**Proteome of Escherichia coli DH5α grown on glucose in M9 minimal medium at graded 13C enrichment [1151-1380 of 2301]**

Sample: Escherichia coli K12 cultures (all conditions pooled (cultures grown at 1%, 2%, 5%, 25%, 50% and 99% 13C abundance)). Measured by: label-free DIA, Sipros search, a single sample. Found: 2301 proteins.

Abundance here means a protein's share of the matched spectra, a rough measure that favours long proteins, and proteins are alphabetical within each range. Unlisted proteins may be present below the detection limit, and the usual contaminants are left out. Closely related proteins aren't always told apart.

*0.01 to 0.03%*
gene	protein
acpP	Acyl carrier protein
alaA	Glutamate-pyruvate aminotransferase AlaA
alsB	D-allose-binding periplasmic protein
anmK	Anhydro-N-acetylmuramic acid kinase
apaH	Bis(5'-nucleosyl)-tetraphosphatase [symmetrical]
aroM	Protein AroM
artP	Arginine transport ATP-binding protein ArtP
aspA	Aspartate ammonia-lyase
barA	Signal transduction histidine-protein kinase BarA
clsB	Cardiolipin synthase B
cmoB	tRNA U34 carboxymethyltransferase
cobT	Nicotinate-nucleotide--dimethylbenzimidazole phosphoribosyltransferase
corA	Magnesium transport protein CorA
creD	Inner membrane protein CreD
csdE	Sulfur acceptor protein CsdE
cutA	Divalent-cation tolerance protein CutA
dadX	Alanine racemase, catabolic
dcd	dCTP deaminase
dcm	DNA-cytosine methyltransferase
deoR	Deoxyribose operon repressor
dgcQ	Probable diguanylate cyclase DgcQ
diaA	DnaA initiator-associating protein DiaA
dnaG	DNA primase
dppD	Dipeptide transport ATP-binding protein DppD
dsdA	D-serine dehydratase
emrA	Multidrug export protein EmrA
entH	Proofreading thioesterase EntH
eptC	Phosphoethanolamine transferase EptC
eutM	Bacterial microcompartment shell protein EutM
fadA	3-ketoacyl-CoA thiolase FadA
fadL	Long-chain fatty acid transport protein
fadR	Fatty acid metabolism regulator protein
fepC	Ferric enterobactin transport ATP-binding protein FepC
fic	Probable protein adenylyltransferase Fic
folP	Dihydropteroate synthase
folX	Dihydroneopterin triphosphate 2'-epimerase
frdB	Fumarate reductase iron-sulfur subunit
frlR	Probable fructoselysine utilization operon transcriptional repressor
fruA	PTS system fructose-specific EIIB'BC component
fucU	L-fucose mutarotase
galT	Galactose-1-phosphate uridylyltransferase
glnL	Sensory histidine kinase/phosphatase NtrB
gloB	Hydroxyacylglutathione hydrolase GloB
glpR	Glycerol-3-phosphate regulon repressor
glpT	Glycerol-3-phosphate transporter
glrR	Transcriptional regulatory protein GlrR
glsA2	Glutaminase 2
gmhB	D-glycero-beta-D-manno-heptose-1,7-bisphosphate 7-phosphatase
gnsB	Protein GnsB
grxC	Glutaredoxin 3
hdeA	Acid stress chaperone HdeA
hemG	Protoporphyrinogen IX dehydrogenase [quinone]
hinT	Purine nucleoside phosphoramidase
hisI	Histidine biosynthesis bifunctional protein HisIE
hpf	Ribosome hibernation promoting factor
hrpB	ATP-dependent RNA helicase HrpB
hslV	ATP-dependent protease subunit HslV
ibaG	Acid stress protein IbaG
infA	Translation initiation factor IF-1
ispD	2-C-methyl-D-erythritol 4-phosphate cytidylyltransferase
ispH	4-hydroxy-3-methylbut-2-enyl diphosphate reductase
kch	Voltage-gated potassium channel Kch
lapB	Lipopolysaccharide assembly protein B
lepB	Signal peptidase I
lgt	Phosphatidylglycerol--prolipoprotein diacylglyceryl transferase
lhgD	L-2-hydroxyglutarate dehydrogenase
lipA	Lipoyl synthase
livG	High-affinity branched-chain amino acid transport ATP-binding protein LivG
lnt	Apolipoprotein N-acyltransferase
loiP	Metalloprotease LoiP
lpoB	Penicillin-binding protein activator LpoB
lptE	LPS-assembly lipoprotein LptE
lptG	Lipopolysaccharide export system permease protein LptG
lpxA	Acyl-[acyl-carrier-protein]--UDP-N-acetylglucosamine O-acyltransferase
lpxB	Lipid-A-disaccharide synthase
lsrF	3-hydroxy-5-phosphonooxypentane-2,4-dione thiolase
macA	Macrolide export protein MacA
malY	Protein MalY
malZ	Maltodextrin glucosidase
manY	PTS system mannose-specific EIIC component
menC	o-succinylbenzoate synthase
menF	Isochorismate synthase MenF
menI	1,4-dihydroxy-2-naphthoyl-CoA hydrolase
mhpF	Acetaldehyde dehydrogenase
miaB	tRNA-2-methylthio-N(6)-dimethylallyladenosine synthase
mioC	Protein MioC
mlaE	Intermembrane phospholipid transport system permease protein MlaE
mltB	Membrane-bound lytic murein transglycosylase B
moaC	Cyclic pyranopterin monophosphate synthase
mobA	Molybdenum cofactor guanylyltransferase
mog	Molybdopterin adenylyltransferase
mprA	Transcriptional repressor MprA
mqsA	Antitoxin MqsA
mraZ	Transcriptional regulator MraZ
mrdA	Peptidoglycan D,D-transpeptidase MrdA
mscM	Miniconductance mechanosensitive channel MscM
msrB	Peptide methionine sulfoxide reductase MsrB
mukE	Chromosome partition protein MukE
nadA	Quinolinate synthase
nadK	NAD kinase
nfo	Endonuclease 4
nlpD	Murein hydrolase activator NlpD
nlpI	Lipoprotein NlpI
nrdR	Transcriptional repressor NrdR
nudJ	Phosphatase NudJ
nuoE	NADH-quinone oxidoreductase subunit E
nuoI	NADH-quinone oxidoreductase subunit I
nusB	Transcription antitermination protein NusB
pabB	Aminodeoxychorismate synthase component 1
panE	2-dehydropantoate 2-reductase
patA	Putrescine aminotransferase
patD	Gamma-aminobutyraldehyde dehydrogenase
pcm	Protein-L-isoaspartate O-methyltransferase
phoQ	Sensor protein PhoQ
phrB	Deoxyribodipyrimidine photo-lyase
pitA	Low-affinity inorganic phosphate transporter PitA
pncA	Nicotinamidase
pncC	Nicotinamide-nucleotide amidohydrolase PncC
potG	Putrescine transport ATP-binding protein PotG
ppsR	Phosphoenolpyruvate synthase regulatory protein
pqiC	Intermembrane transport lipoprotein PqiC
priA	Replication restart protein PriA
prkB	Probable phosphoribulokinase
proX	Glycine betaine/proline betaine-binding periplasmic protein
pstB	Phosphate import ATP-binding protein PstB
pyrE	Orotate phosphoribosyltransferase
qorB	Quinone oxidoreductase 2
queC	7-cyano-7-deazaguanine synthase
rbsK	Ribokinase
rcsF	Outer membrane lipoprotein RcsF
recB	RecBCD enzyme subunit RecB
recG	ATP-dependent DNA helicase RecG
rep	ATP-dependent DNA helicase Rep
rffG	dTDP-glucose 4,6-dehydratase 2
rffH	Glucose-1-phosphate thymidylyltransferase 2
rimJ	[Ribosomal protein uS5]-alanine N-acetyltransferase
rimL	Ribosomal-protein-serine acetyltransferase
rlmF	Ribosomal RNA large subunit methyltransferase F
rmf	Ribosome modulation factor
rph	Truncated inactive ribonuclease PH
rplW	Large ribosomal subunit protein uL23
rpmD	Large ribosomal subunit protein uL30
rpoE	ECF RNA polymerase sigma-E factor
rpsO	Small ribosomal subunit protein uS15
rseA	Anti-sigma-E factor RseA
rseP	Regulator of sigma-E protease RseP
rsfS	Ribosomal silencing factor RsfS
rsmE	Ribosomal RNA small subunit methyltransferase E
rsmF	Ribosomal RNA small subunit methyltransferase F
speG	Spermidine N(1)-acetyltransferase
srkA	Stress response kinase A
sspB	Stringent starvation protein B
surE	5'/3'-nucleotidase SurE
tauD	Alpha-ketoglutarate-dependent taurine dioxygenase
tcyN	L-cystine transport system ATP-binding protein TcyN
tehB	Tellurite methyltransferase
thiL	Thiamine-monophosphate kinase
tilS	tRNA(Ile)-lysidine synthase
tolA	Tol-Pal system protein TolA
tonB	Protein TonB
trmD	tRNA (guanine-N(1)-)-methyltransferase
trmH	tRNA (guanosine(18)-2'-O)-methyltransferase
ubiB	Probable protein kinase UbiB
ubiK	Ubiquinone biosynthesis accessory factor UbiK
ung	Uracil-DNA glycosylase
uspC	Universal stress protein C
uvrY	Response regulator UvrY
waaA	3-deoxy-D-manno-octulosonic acid transferase
wecB	UDP-N-acetylglucosamine 2-epimerase
wzzE	ECA polysaccharide chain length modulation protein
xylB	Xylulose kinase
yajG	Uncharacterized lipoprotein YajG
ybeL	Uncharacterized protein YbeL
ybhF	Probable multidrug ABC transporter ATP-binding protein YbhF
ybhP	Uncharacterized protein YbhP
ybiO	Moderate conductance mechanosensitive channel YbiO
ybiU	Uncharacterized protein YbiU
ybjD	Uncharacterized protein YbjD
ybjX	Uncharacterized protein YbjX
ycdX	Probable phosphatase YcdX
yceB	Uncharacterized lipoprotein YceB
yceD	Large ribosomal RNA subunit accumulation protein YceD
yceM	Putative oxidoreductase YceM
ycfH	Uncharacterized metal-dependent hydrolase YcfH
ycgB	Uncharacterized protein YcgB
ycgL	Protein YcgL
yciE	Protein YciE
ycjY	Uncharacterized protein YcjY
ydbH	Probable phospholipid transport protein YdbH
ydcS	Bifunctional polyhydroxybutyrate synthase / ABC transporter periplasmic binding protein
yddB	Uncharacterized protein YddB
yddE	Uncharacterized isomerase YddE
ydeI	Uncharacterized protein YdeI
yeaH	UPF0229 protein YeaH
yebE	Inner membrane protein YebE
yecA	Uncharacterized protein YecA
yecD	Isochorismatase family protein YecD
yecJ	Uncharacterized protein YecJ
yedE	Probable transporter YedE
yegH	UPF0053 protein YegH
yegP	UPF0339 protein YegP
yeiP	Elongation factor P-like protein
yeiR	Zinc chaperone YeiR
yfbR	5'-deoxynucleotidase YfbR
yfcD	Uncharacterized Nudix hydrolase YfcD
yfcF	Glutathione S-transferase YfcF
yfcH	Epimerase family protein YfcH
yfdI	Uncharacterized protein YfdI
ygaP	Thiosulfate sulfurtransferase YgaP
ygfB	UPF0149 protein YgfB
ygiW	Protein YgiW
ygjR	Uncharacterized oxidoreductase YgjR
yhaJ	Probable HTH-type transcriptional regulator YhaJ
yheO	Uncharacterized protein YheO
yhfA	Protein YhfA
yhjD	Inner membrane protein YhjD
yhjE	Inner membrane metabolite transport protein YhjE
yibL	Uncharacterized protein YibL
yihX	Alpha-D-glucose 1-phosphate phosphatase YihX
yiiS	UPF0381 protein YiiS
yjaG	Uncharacterized protein YjaG
yjbR	Uncharacterized protein YjbR
yojI	ABC transporter ATP-binding/permease protein YojI
ypeA	Acetyltransferase YpeA
ypfJ	Uncharacterized protein YpfJ
yqcA	Flavodoxin YqcA
yqfB	N(4)-acetylcytidine amidohydrolase
yraR	Putative NAD(P)-binding protein YraR
zapD	Cell division protein ZapD
zapE	Cell division protein ZapE